## PA2533, Probable sodium:alanine symporter in Pseudomonas aeruginosa

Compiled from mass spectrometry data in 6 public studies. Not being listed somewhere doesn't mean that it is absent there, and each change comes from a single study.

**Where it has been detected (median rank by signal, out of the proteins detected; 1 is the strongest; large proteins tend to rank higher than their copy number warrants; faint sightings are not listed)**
- cultured cells (Pseudomonas aeruginosa with Pseudomonas phage WCHPA-P1)	#2000 of 3400 (1 study)
- cultured cells (Pseudomonas aeruginosa with Pseudomonas phage phiKZ)	#1800 of 2700 (1 study)
- cultured cells	#2700 of 4000 (2 studies)

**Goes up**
- Pseudomonas aeruginosa clinical isolate LESB58 grown in cation-adjusted Mueller-Hinton broth; carbenicillin (4 h) vs untreated 4 h control: 1.6-fold (n=4)

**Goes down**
- Pseudomonas aeruginosa PAO1 cells; 10 µM D3 vs DMSO: 2.2-fold (n=4)